GNS N-acetylglucosamine-6-sulfatase, Homo sapiens (entries 1 to 295 of 1180)

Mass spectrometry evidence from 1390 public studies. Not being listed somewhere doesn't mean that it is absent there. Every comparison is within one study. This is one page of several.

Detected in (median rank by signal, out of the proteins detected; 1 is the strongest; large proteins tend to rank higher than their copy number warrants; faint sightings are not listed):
* iPSC-derived retinal pigment epithelium	#100 of 7600 (1 study)
* retinal pigment epithelium	#100 of 7100 (1 study)
* cultured adipocytes	#110 of 6000 (1 study)
* adipose tissue mast cells	#96 of 3000 (1 study)
* stem cell-derived islets	#140 of 4700 (1 study)
* 3D intestinal model	#73 of 1100 (1 study)
* iPSC-derived macrophages	#150 of 4500 (4 studies, 140 to 170)
* skin-derived mast cells	#140 of 4100 (1 study)
* differentiated neurons	#130 of 3200 (1 study)
* skin mast cells	#130 of 2900 (1 study)
* cardiac endothelial cells	#240 of 8400 (1 study)
* feces	#65 of 610 (1 study)
* lung endothelial cells	#260 of 8500 (1 study)
* kidney endothelial cells	#270 of 8500 (1 study)
* cortex-derived Silk-Ovarioids	#70 of 580 (1 study)
* blood outgrowth endothelial cells	#270 of 8300 (1 study)
* liver endothelial cells	#280 of 8400 (1 study)
* iPSC-derived endothelial cells	#270 of 6700 (1 study)
* Flp-In 293 cells	#310 of 7700 (1 study)
* astrocytes (Homo sapiens with Human immunodeficiency virus 1 with Severe acute respiratory syndrome coronavirus 2)	#270 of 5600 (1 study)
* tumor-associated macrophages	#250 of 4700 (2 studies, 180 to 320)
* iPSC-derived astrocytes	#320 of 6800 (4 studies, 230 to 430)
* valve interstitial cells	#340 of 7600 (1 study)
* brain endothelial cells	#360 of 8500 (1 study)
* choroid plexus organoids	#320 of 6300 (1 study)
* medulla-derived Silk-Ovarioids	#97 of 580 (1 study)
* astrocytes (Homo sapiens with Severe acute respiratory syndrome coronavirus 2)	#300 of 5600 (1 study)
* iPSC-derived microglia	#300 of 4800 (4 studies, 46 to 1900)
* 3D intestinal model (Homo sapiens with Entamoeba histolytica)	#160 of 1200 (1 study)
* induced hepatocytes	#360 of 5900 (1 study)
* HCC827 cells	#320 of 4500 (2 studies, 300 to 330)
* endothelial colony forming cells	#430 of 8300 (1 study)
* 3D bone model	#280 of 3300 (1 study)
* HCT-15 cells	#370 of 5900 (2 studies, 340 to 400)
* ARPE-19 cells	#400 of 6600 (2 studies, 350 to 450)
* EA.hy926 cells	#460 of 7900 (2 studies, 410 to 520)
* WM239A cells	#450 of 7200 (1 study)
* sweat	#170 of 920 (2 studies)
* hepatocyte-like cells	#320 of 3300 (1 study)
* urine	#150 of 730 (15 studies, middle half 100 to 180)
* myospheres	#280 of 2500 (1 study)
* monocyte-derived macrophages	#370 of 3900 (10 studies, middle half 200 to 620)
* adrenal gland	#480 of 6300 (3 studies, 430 to 1000)
* aortic endothelial cells	#480 of 6100 (2 studies, 290 to 660)
* C3A cells	#360 of 3400 (1 study)
* UPMM3 cells	#350 of 3200 (1 study)
* coronary artery endothelial cells	#390 of 3900 (4 studies, 290 to 890)
* osteoblasts	#520 of 7100 (1 study)
* cholangiocytes	#550 of 7500 (1 study)
* CaOV3 cells	#450 of 5000 (1 study)
* microglia	#540 of 7200 (1 study)
* neuroepithelial stem cells	#370 of 3200 (1 study)
* internal thoracic artery endothelial cells	#360 of 3000 (1 study)
* ReN-derived astrocytes	#310 of 2300 (1 study)
* testicular peritubular cells	#340 of 2600 (2 studies, 190 to 500)
* skeletal muscle myotubes	#400 of 3400 (2 studies, 360 to 440)
* macrophages	#420 of 3600 (2 studies, 280 to 550)
* midbrain organoids	#460 of 4400 (2 studies, 380 to 540)
* TT cells	#620 of 8100 (1 study)
* granulosa cells	#440 of 4000 (4 studies, 360 to 480)
* hTERT-BJ-5ta fibroblasts	#340 of 2300 (1 study)
* HCCLM3 cells	#540 of 5800 (1 study)
* astrocytes	#450 of 4000 (3 studies, 400 to 460)
* pancreatic duct-like organoids	#520 of 5200 (2 studies, 280 to 760)
* HUVEC	#560 of 6000 (7 studies, 230 to 2000)
* sputum	#370 of 2600 (1 study)
* LN-229 cells	#240 of 1100 (1 study)
* cancer-associated fibroblasts	#620 of 6700 (2 studies, 500 to 740)
* HCA2 fibroblasts	#340 of 2000 (1 study)
* aqueous humor	#210 of 740 (6 studies, 190 to 220)
* iPSC-derived midbrain dopaminergic neurons	#640 of 6800 (2 studies, 180 to 1100)
* cortical neurons	#360 of 2200 (1 study)
* dermal fibroblasts	#570 of 5300 (10 studies, middle half 380 to 700)
* bone marrow mesenchymal stromal cells	#550 of 4800 (2 studies, 190 to 900)
* aortic smooth muscle cells	#570 of 5300 (1 study)
* induced neurons	#600 of 5900 (5 studies, 260 to 2100)
* proximal tubular epithelial cells	#630 of 6400 (1 study)
* brain organoids (Homo sapiens with Oropouche virus)	#570 of 5200 (1 study)
* bone marrow stromal cells	#420 of 2800 (2 studies, 380 to 470)
* myotubes	#400 of 2500 (3 studies, 300 to 760)
* UPMM2 cells	#440 of 3000 (1 study)
* colon cancer cells	#630 of 6100 (1 study)
* iPSC-derived dopaminergic neurons	#760 of 8800 (1 study)
* iPSC-derived astrocytes (Homo sapiens with JC polyomavirus)	#710 of 7600 (1 study)
* neural progenitor cells	#620 of 5700 (5 studies, 270 to 1700)
* dermal lymphatic endothelial cells	#560 of 4600 (1 study)
* VL-17A cells	#640 of 6100 (1 study)
* lung adenocarcinoma cells	#700 of 7100 (2 studies, 640 to 770)
* brainstem organoids	#460 of 3000 (1 study)
* SK-MEL-28 cells	#700 of 7000 (2 studies, 480 to 920)
* vitreous humor	#200 of 600 (4 studies, 180 to 310)
* HLE-B3 cells	#570 of 4600 (1 study)
* AML blasts	#640 of 5800 (2 studies, 400 to 880)
* monocytes (Homo sapiens with Zika virus)	#450 of 2800 (1 study)
* kidney tubular epithelial cells	#820 of 9200 (1 study)
* 92-1 cells	#460 of 2900 (1 study)
* synovial fibroblasts	#550 of 4100 (2 studies, 480 to 610)
* LGG275 astrocytoma cells	#630 of 5300 (1 study)
* brown adipocytes	#480 of 3100 (1 study)
* mesangial cells	#720 of 6800 (1 study)
* neural stem cells	#800 of 8400 (2 studies, 790 to 820)
* differentiated neural progenitor cells	#680 of 5900 (1 study)
* blood neutrophils	#520 of 3500 (10 studies, middle half 460 to 640)
* low-grade serous ovarian carcinoma cell lines	#660 of 5500 (1 study)
* pericytes (Homo sapiens with Severe acute respiratory syndrome coronavirus 2)	#720 of 6500 (1 study)
* NCI-H929 cells	#820 of 8500 (1 study)
* MKL-1 cells (Homo sapiens with Merkel cell polyomavirus)	#570 of 3900 (1 study)
* HEK293A cells	#600 of 4400 (1 study)
* pancreatic stellate cells	#470 of 2600 (2 studies, 380 to 560)
* mammary epithelial and breast cancer cell lines	#600 of 4300 (1 study)
* oocytes	#400 of 1900 (1 study)
* KGN cells	#600 of 4100 (3 studies, 560 to 940)
* germinal vesicle oocytes	#720 of 6000 (1 study)
* peripheral blood AML blasts	#700 of 5500 (1 study)
* adrenal medulla	#460 of 2400 (1 study)
* peripheral blood leukemia cells	#710 of 5600 (3 studies, 660 to 840)
* UPMD2 cells	#530 of 3200 (1 study)
* cardiac fibroblasts	#550 of 3200 (2 studies, 410 to 690)
* WaGa cells (Homo sapiens with Merkel cell polyomavirus)	#630 of 4200 (1 study)
* U-87 MG cells	#850 of 7400 (3 studies, 760 to 1500)
* brain microvascular endothelial cells	#690 of 4900 (5 studies, 600 to 1200)
* NCI-H660 cells	#960 of 9500 (1 study)
* adipocytes	#610 of 3700 (2 studies, 360 to 850)
* cardiac microtissue	#570 of 3300 (1 study)
* PeTa cells	#610 of 3700 (1 study)
* Tig120 fibroblasts	#600 of 3500 (1 study)
* glioblastoma primary cells	#570 of 3200 (1 study)
* DKFZ-BT66 cells	#770 of 5700 (1 study)
* 1411H cells	#470 of 2100 (1 study)
* N/TERT-1 keratinocytes	#860 of 6900 (1 study)
* cerebral organoids	#760 of 5400 (9 studies, middle half 680 to 1100)
* gingival crevicular fluid	#310 of 880 (1 study)
* AML cells	#810 of 6000 (3 studies, 790 to 960)
* fibroblasts (Homo sapiens with Human betaherpesvirus 5)	#870 of 6900 (1 study)
* BeWo b30 cells	#670 of 4000 (1 study)
* HFF-1 cells (Homo sapiens with Human betaherpesvirus 5)	#750 of 5100 (1 study)
* chorionic villus	#280 of 680 (1 study)
* endometrial stromal cells	#380 of 1300 (1 study)
* temporal artery	#690 of 4200 (1 study)
* WI-38 cells	#540 of 2500 (1 study)
* dermal microvascular endothelial cells	#870 of 6700 (2 studies, 600 to 1100)
* LX-2 cells	#910 of 7300 (2 studies, 770 to 1100)
* AC16 cells (Homo sapiens with Severe acute respiratory syndrome coronavirus 2)	#710 of 4400 (1 study)
* SK-MEL-2 cells	#880 of 6600 (1 study)
* skin tumor	#880 of 6500 (1 study)
* melanoma	#930 of 7300 (3 studies, 180 to 2500)
* cortical organoids	#760 of 4800 (5 studies, 530 to 1400)
* osteosarcoma cells	#940 of 7100 (1 study)
* THP-1 cells (Homo sapiens with Mycobacterium marinum)	#620 of 3100 (1 study)
* lentoid bodies	#1000 of 8700 (1 study)
* JJN-3 cells	#1000 of 8400 (1 study)
* occipital artery	#720 of 4200 (1 study)
* breast milk	#240 of 460 (1 study)
* RMG-1 cells	#570 of 2500 (1 study)
* monocytes	#610 of 2900 (4 studies, 380 to 940)
* menstrual blood-derived mesenchymal stem cells	#410 of 1300 (1 study)
* QBI-293 cells	#950 of 7000 (1 study)
* HFFF-TERT fibroblasts (Homo sapiens with human cytomegalovirus)	#870 of 5800 (1 study)
* Huh7 cells (Homo sapiens with Severe acute respiratory syndrome coronavirus 2)	#880 of 5900 (2 studies, 860 to 900)
* Ewing sarcoma cells	#980 of 7300 (1 study)
* intermediate monocytes	#740 of 4100 (1 study)
* KURAMOCHI cells	#820 of 5100 (1 study)
* hTERT RPE-1 cells	#970 of 7100 (3 studies, 850 to 1800)
* HBLAK cells	#570 of 2400 (1 study)
* skin fibroblasts	#730 of 3900 (10 studies, middle half 440 to 1100)
* H441 cells	#1000 of 7600 (3 studies, 790 to 1400)
* CD8+ T cell clones	#630 of 2800 (1 study)
* umbilical vein endothelial cells	#760 of 4100 (6 studies, 370 to 1200)
* RH36 cells	#770 of 4300 (1 study)
* Calu-3 cells	#1000 of 7400 (2 studies, 670 to 1400)
* fibroblasts	#900 of 5700 (6 studies, 410 to 1400)
* MEG-01 cells	#1000 of 7300 (2 studies, 320 to 1700)
* MRC-5 cells	#710 of 3500 (3 studies, 550 to 900)
* glioblastoma cells	#960 of 6400 (5 studies, 300 to 2000)
* AC16 cells	#960 of 6500 (2 studies, 950 to 980)
* EBC-1 cells	#850 of 5000 (2 studies, 480 to 1200)
* 22Rv1 cells	#850 of 5100 (9 studies, middle half 680 to 1000)
* bone marrow stromal stem cells	#730 of 3700 (1 study)
* foreskin fibroblasts	#660 of 3000 (3 studies, 560 to 700)
* breast cell lines	#580 of 2300 (1 study)
* MCF7 and T47D cells	#1000 of 7400 (1 study)
* pericytes (Homo sapiens with Human immunodeficiency virus 1 with Severe acute respiratory syndrome coronavirus 2)	#970 of 6500 (1 study)
* BEAS-2B cells	#610 of 2500 (3 studies, 590 to 730)
* IGROV1 cells	#870 of 5200 (1 study)
* PNT1A cells	#880 of 5300 (1 study)
* lung microvascular endothelial cells	#830 of 4600 (1 study)
* HFE145 cells	#600 of 2400 (1 study)
* A2780 cells	#960 of 6100 (4 studies, 660 to 1400)
* placenta barrier model	#1000 of 7000 (1 study)
* articular cartilage	#770 of 3800 (2 studies, 240 to 1300)
* hESC-derived organoids	#1100 of 7200 (1 study)
* kidney tubules	#880 of 5000 (1 study)
* SK-HEP-1 cells	#760 of 3600 (1 study)
* HSMM-C3 cells	#810 of 4100 (1 study)
* neutrophils	#700 of 3100 (4 studies, 610 to 840)
* SW1710 cells	#640 of 2500 (1 study)
* circulating osteoprogenitor cells	#680 of 2900 (1 study)
* pericytes	#1000 of 6500 (1 study)
* MNT-1 cells	#980 of 5800 (2 studies, 820 to 1100)
* HFFF2 cells	#1100 of 6700 (1 study)
* iPSC-derived cardiomyocytes	#880 of 4600 (8 studies, middle half 810 to 1200)
* UMRC-2 cells	#630 of 2400 (1 study)
* SF188 cells	#680 of 2800 (1 study)
* T47D cells	#850 of 4300 (8 studies, middle half 410 to 1100)
* BT-474 cells	#1000 of 5800 (4 studies, 400 to 1400)
* jejunal enteroids	#1100 of 6700 (1 study)
* cardiac organoids	#950 of 5200 (2 studies, 860 to 1000)
* SK-N-SH cells (Homo sapiens with Severe acute respiratory syndrome coronavirus 2)	#890 of 4600 (1 study)
* giant cell tumor of bone cells	#1100 of 7000 (1 study)
* NCH82 cells	#670 of 2600 (1 study)
* colorectal cancer organoids	#1000 of 6200 (3 studies, 700 to 1400)
* kidney tubulointerstitium	#1100 of 6800 (1 study)
* semen	#360 of 720 (1 study)
* HFF-1 cells	#920 of 4700 (4 studies, 740 to 1300)
* hepatic stellate cells	#1100 of 6400 (1 study)
* Huh7 cells	#1100 of 6900 (13 studies, middle half 850 to 1700)
* bone marrow mesenchymal stem cells	#1000 of 5500 (2 studies, 880 to 1100)
* MRC-5 cells (Homo sapiens with Simian adenovirus Y25 with Severe acute respiratory syndrome coronavirus 2)	#1000 of 5900 (1 study)
* Flp-In T-REx 293 cells	#1200 of 8300 (1 study)
* subcutaneous adipose tissue	#850 of 3900 (3 studies, 850 to 1200)
* endothelial cells	#700 of 2700 (2 studies, 390 to 1000)
* bone marrow	#840 of 3800 (2 studies, 720 to 970)
* iPSC-derived cortical neurons	#1000 of 5500 (2 studies, 680 to 1300)
* glioblastoma stem cells	#740 of 2900 (2 studies, 660 to 830)
* JHOC-5 cells	#1100 of 6900 (2 studies, 860 to 1400)
* HFF-1 cells (Homo sapiens with Monkeypox virus)	#760 of 3000 (1 study)
* kidney cortex	#940 of 4600 (2 studies, 830 to 1100)
* THP-1 macrophages	#790 of 3200 (11 studies, middle half 580 to 1200)
* Huh7 cells (Homo sapiens with Dengue virus)	#600 of 1800 (1 study)
* 2-cell embryo	#1100 of 6100 (1 study)
* DU145 cells	#1100 of 6200 (2 studies, 670 to 1500)
* stem cell-derived cardiomyocyte aggregates	#880 of 4000 (1 study)
* RD cells	#1200 of 7700 (2 studies, 990 to 1500)
* liver sinusoidal endothelial cells	#1200 of 6800 (1 study)
* SNU-423 cells	#1100 of 6600 (1 study)
* VCaP cells	#1100 of 6300 (2 studies, 1000 to 1200)
* myoblasts (Homo sapiens with Zika virus)	#820 of 3300 (1 study)
* RPE1 cells	#790 of 3000 (5 studies, 280 to 1800)
* iPSC-derived neural cells	#1300 of 8300 (1 study)
* OCI cells	#770 of 2900 (1 study)
* limbal epithelial stem cells	#920 of 4100 (1 study)
* MM.1S cells	#1100 of 5600 (8 studies, middle half 990 to 1800)
* vertebral bone marrow	#400 of 760 (1 study)
* LNCaP cells	#1000 of 5000 (8 studies, middle half 780 to 1200)
* ACHN cells	#840 of 3400 (1 study)
* PC-3 cells	#1100 of 5800 (10 studies, middle half 790 to 1600)
* olfactory neuroepithelial cells	#780 of 2900 (1 study)
* dental pulp stem cells	#960 of 4400 (1 study)
* pancreatic neuroendocrine neoplasm	#1200 of 7000 (1 study)
* pancreatic β-like cell spheroids	#710 of 2400 (1 study)
* SNU-387 cells	#1200 of 6300 (2 studies, 890 to 1400)
* iPSC-derived midbrain progenitor cells	#1200 of 6700 (1 study)
* DKFZ-BT40 cells	#1100 of 5600 (1 study)
* intrahepatic cholangiocarcinoma cell lines	#760 of 2700 (1 study)
* BT12 cells	#720 of 2400 (1 study)
* pancreatic cancer cells	#1200 of 6300 (3 studies, 830 to 2200)
* SK-MEL-239 cells	#1000 of 4700 (1 study)
* HEK293 Flp-In cells	#1400 of 8400 (1 study)
* DAOY cells	#1200 of 5900 (2 studies, 1100 to 1200)
* podocytes	#780 of 2700 (2 studies, 770 to 790)
* 2102Ep cells	#860 of 3200 (1 study)
* SGBS preadipocytes	#780 of 2600 (1 study)
* Huh7 cells (Homo sapiens with Poliovirus)	#640 of 1800 (1 study)
* bone marrow leukemic blasts	#710 of 2200 (1 study)
* trophectoderm stem cells	#840 of 3000 (1 study)
* low-density neutrophils	#880 of 3200 (1 study)
* glioma stem cells	#1300 of 7000 (3 studies, 910 to 1300)
* hCMEC/D3 cells	#1100 of 5500 (2 studies, 810 to 1500)
* HK-2 cells	#1100 of 4600 (2 studies, 560 to 1600)
* epidermal keratinocytes	#720 of 2100 (2 studies, 690 to 750)
* SK-OV-3 cells	#910 of 3400 (6 studies, 600 to 1800)
* CuFi-5 cells	#950 of 3700 (1 study)
* neural stem cell spheroids	#810 of 2600 (1 study)
* organotypic epidermis	#1300 of 6700 (1 study)
* HMC3 cells	#1400 of 8100 (2 studies, 1300 to 1500)
* H226 cells	#890 of 3100 (1 study)
* saliva	#460 of 840 (4 studies, 240 to 560)
* kidney	#870 of 3000 (9 studies, middle half 620 to 980)
* Ishikawa cells	#1200 of 5400 (2 studies, 970 to 1400)
* monocyte-derived dendritic cells	#750 of 2100 (1 study)
* patient-derived glioblastoma cells	#1000 of 4100 (1 study)
* NB4 cells	#1100 of 4900 (2 studies, 310 to 2000)
* CHLA-266 cells	#860 of 2700 (1 study)
* testis	#1200 of 5700 (1 study)
* iPSC-derived podocytes	#960 of 3400 (1 study)
* alveolar type 2 epithelial cells	#830 of 2600 (1 study)
* pancreatic cancer cell lines	#970 of 3500 (1 study)
* ECRF24 cells	#950 of 3300 (1 study)
* PANC-1 and stellate cell co-culture	#770 of 2200 (1 study)
* fibroblasts (Homo sapiens with Murine respirovirus)	#1400 of 7300 (1 study)
* leukemic stem/progenitor cells	#1500 of 7800 (1 study)
* Panc-1 cells	#1200 of 5600 (8 studies, middle half 1200 to 1300)
* BJ fibroblasts	#830 of 2500 (1 study)
* HT-1080 cells	#1200 of 5000 (5 studies, 330 to 1400)
* iPSC-derived cardioids	#1100 of 4600 (1 study)